# Cadherin-24 (CDH24), Homo sapiens [Q86UP0]

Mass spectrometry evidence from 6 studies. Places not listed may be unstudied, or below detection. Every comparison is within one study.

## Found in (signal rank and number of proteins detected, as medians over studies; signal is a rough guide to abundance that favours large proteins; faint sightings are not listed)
ovarian tumor	rank 3000 of 8900 (1 study)
SH-SY5Y cells	rank 3900 of 7700 (2 studies, 3100 to 4800)

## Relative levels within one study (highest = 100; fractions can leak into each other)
fractions of neural stem cells: nucleus 100, whole 70, cytosol 45

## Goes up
Ngn2-induced neurons (18 days) vs hiPSCs, in human hiPSC-derived Ngn2-induced neurons vs human hiPSCs: 5.5-fold (n=2)
day 2 vs day 0 of neuronal differentiation, in H9 human embryonic stem cells differentiating into induced neurons by NGN2 induction: 2.1-fold (n=2)
day 4 vs day 0 of neuronal differentiation, in H9 human embryonic stem cells differentiating into induced neurons by NGN2 induction: 1.8-fold (n=2)
day 6 vs day 0 of neuronal differentiation, in H9 human embryonic stem cells differentiating into induced neurons by NGN2 induction: 2.6-fold (n=2)
day 8 vs day 0 of neuronal differentiation, in H9 human embryonic stem cells differentiating into induced neurons by NGN2 induction: 4.2-fold (n=2); this study has 2 more such comparisons

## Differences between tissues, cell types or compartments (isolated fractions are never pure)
nucleus vs cytosol, in human neural stem cells: 2.2-fold higher (n=4)